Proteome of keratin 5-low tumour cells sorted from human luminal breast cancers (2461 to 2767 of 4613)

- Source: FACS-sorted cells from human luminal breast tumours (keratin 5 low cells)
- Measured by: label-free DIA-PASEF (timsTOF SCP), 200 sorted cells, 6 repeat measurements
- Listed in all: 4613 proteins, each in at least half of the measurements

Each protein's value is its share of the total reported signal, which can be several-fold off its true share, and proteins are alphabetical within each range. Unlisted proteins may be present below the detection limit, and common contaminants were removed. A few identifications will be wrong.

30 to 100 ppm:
- AACS
- ABCF3
- ABLIM1
- ACOX1
- ACP2
- ACSF3
- ACSM3
- ACSS1
- ADPGK
- ADSL
- AFDN
- AGPS
- AHCTF1
- AHSG
- AIP
- AKR7L
- AKT1S1
- ALG12
- AMACR
- ANK3
- ANKHD1
- AP3B1
- AP3S1
- APEH
- ARHGAP17
- ARHGEF1
- ARHGEF18
- ARMC1
- ARMT1
- ATF7IP
- ATP2B4
- ATP4A
- ATP9A
- ATXN10
- BCCIP
- BIN3
- BNIP3L
- BPNT1
- BROX
- BTAF1
- BTD
- BUD31
- CACYBP
- CCDC9
- CEBPZ
- CELSR1
- CIAO1
- CKAP5
- CLMN
- CLYBL
- COG1
- COG7
- COPS5
- COPS6
- COQ5
- COQ9
- CORO7
- CROT
- CRTC2
- CTPS2
- CTSG
- CUL3
- CUL4A
- CUTC
- CYP1B1
- DCAF5
- DCPS
- DCTN4
- DDX28
- DDX52
- DDX56
- DIMT1
- DNAJC10
- DNM1
- DNMT1
- DNPH1
- DPP3
- ECHDC1
- EDC4
- EDF1
- EFL1
- EHD2
- EIF2A
- EIF2B4
- EIF3K
- EIPR1
- EPB41L1
- EPS15L1
- EPS8L2
- ERAL1
- EVL
- EXOC3
- EXOSC1
- FBXL6
- FBXO30
- FKBP9
- FOXK2
- FOXRED1
- GALE
- GATB
- GMPPA
- GNAQ
- GNL1
- GOLM2
- GRHL2
- GTPBP1
- GTPBP10
- HACL1
- HDAC3
- HEXA
- HEXB
- HEXIM2
- HIP1
- HMG20A
- HPRT1
- HSDL1
- HTATIP2
- ICAM1
- IFT81
- IGFBP4
- ILK
- ILKAP
- INPP4B
- INTS1
- INTS12
- INTS5
- IPO5
- IPO7
- IRF2BP1
- ITPR1
- KRR1
- LCP1
- LEMD3
- LEO1
- LGALS7
- LHPP
- LRRC41
- LYRM4
- LYRM7
- MACO1
- MAK16
- MAN1A2
- MANBA
- MAP3K1
- MAPK13
- MARS2
- MAVS
- MBNL1
- MCM3
- MCM7
- MED12
- MIDEAS
- MOB1B
- MRI1
- MRPL10
- MRPL3
- MRPS14
- MSH6
- MTA3
- MTHFD1L
- MTHFS
- MYO5B
- NAA15
- NAGA
- NAGLU
- NAPRT
- NBAS
- NDUFAF7
- NHSL3
- NLE1
- NOC2L
- NOC3L
- NOC4L
- NPC1
- NPEPL1
- NPEPPSL1
- NT5DC3
- NUBP2
- NUDCD2
- NUP188
- ODR4
- OVCA2
- P0DOX7 Immunoglobulin kappa light chain
- P4HA2
- PBXIP1
- PCBD2
- PCM1
- PDCD5
- PDIA5
- PDP1
- PDPR
- PGAM1
- PHF23
- PHF8
- PIGO
- PLAA
- PLBD1
- PMVK
- POLR1E
- POLR2E
- POLR3K
- POP7
- PPAN
- PPIL3
- PPP1R10
- PREP
- PRKAA1
- PRKCD
- PRRC2C
- PSIP1
- PSMB5
- PSMD11
- PTDSS1
- PTER
- PTPA
- PTPMT1
- PUM1
- PUS1
- PUS7
- QDPR
- RAB11FIP1
- RAB3C
- RAB4B
- RBBP5
- RBM26
- RBM27
- RBM42
- RBM5
- RBMXL1
- RCCD1
- REEP3
- RETSAT
- RGPD8
- RING1
- RPA3
- RPP38
- RPS6KA1
- RUFY1
- RUNX1
- SCAF4
- SCARB1
- SCPEP1
- SDAD1
- SDCBP
- SEC23IP
- SEC24B
- SEPHS2
- SEPTIN11
- SERPINB8
- SETD1A
- SGSH
- SLC12A9
- SLC1A5
- SLC3A2
- SNX2
- SNX3
- SNX5
- SPRYD7
- SRBD1
- SSU72
- STAG2
- STEAP3
- STK4
- STRIP1
- STX18
- STX5
- STX8
- SUGT1
- SUPT5H
- SUSD2
- TACO1
- TAGLN
- TAP1
- TAPBP
- TBCA
- TEX264
- TFAP2A
- TIMM22
- TM7SF2
- TMEM106B
- TNPO3
- TPRKB
- TRAPPC4
- TRIAP1
- TRIM4
- TRIP12
- TYMP
- UBAC2
- UBQLN2
- UMPS
- UNC119B
- USP10
- USP9Y
- UTP25
- UTP4
- VCPIP1
- VPS29
- VPS52
- VTI1B
- WARS1
- WARS2
- WBP11
- WDR11
- WRAP53
- YTHDF3
- ZMYM4
- ZNF598